# NSDHL (NAD(P) dependent steroid dehydrogenase-like) in Sus scrofa

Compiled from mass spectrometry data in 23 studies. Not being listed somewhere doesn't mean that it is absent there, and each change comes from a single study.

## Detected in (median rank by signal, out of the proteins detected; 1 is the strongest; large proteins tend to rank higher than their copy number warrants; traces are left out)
• oocytes  rank 190 of 1700 (1 study)
• liver  rank 520 of 3700 (2 studies, 430 to 610)
• anterior pituitary cells  rank 750 of 6400 (1 study)
• pancreatic ductal organoids  rank 1100 of 8300 (1 study)
• IPEC-J2 cells  rank 630 of 2000 (1 study)
• stomach pylorus  rank 820 of 3000 (1 study)
• lung  rank 1300 of 6100 (1 study)
• distal colon  rank 1100 of 3200 (1 study)
• pancreas  rank 1600 of 6500 (2 studies, 1400 to 1800)
• proximal colon  rank 1200 of 3500 (1 study)
• IPEC-J2 cells (Sus scrofa with Salmonella enterica)  rank 970 of 2100 (1 study)
• duodenum  rank 1300 of 3500 (1 study)
• jejunum (Sus scrofa domesticus with Porcine epidemic diarrhea virus)  rank 800 of 1300 (1 study)
• granulosa cells  rank 1300 of 3100 (1 study)
• jejunum  rank 840 of 1300 (1 study)
• cecum  rank 1600 of 3500 (1 study)
• jejunum  rank 1600 of 3500 (1 study)
• stomach fundus  rank 1400 of 2400 (1 study)
• caudate nucleus  rank 2100 of 5100 (1 study)
• ileum  rank 1800 of 3300 (1 study)
• kidney  rank 2100 of 3300 (1 study)
• longissimus dorsi muscle  rank 2600 of 5100 (1 study)
• left ventricle  rank 2700 of 5000 (1 study)
• heart left ventricle  rank 2300 of 3500 (1 study)
• left atrium  rank 2900 of 5200 (1 study)
• cerebral cortex  rank 2700 of 4600 (1 study)
• right ventricle  rank 2900 of 5000 (1 study)
• lung  rank 2800 of 4600 (1 study)
• pituitary gland  rank 3400 of 6400 (1 study)
• right atrium  rank 3100 of 5200 (1 study)
• endometrium  rank 3600 of 5100 (1 study)

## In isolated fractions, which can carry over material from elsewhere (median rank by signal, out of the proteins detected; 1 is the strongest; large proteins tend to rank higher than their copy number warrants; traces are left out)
• liver, microsomes  rank 93 of 1800 (1 study)
• liver, microsomes  rank 260 of 1600 (1 study)

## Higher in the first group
• Duchenne muscular dystrophy model (DMD exon 52 deletion) vs wild type [skeletal muscle (tibialis cranialis) of 3.5-month-old pigs]: 2.4x (n=3)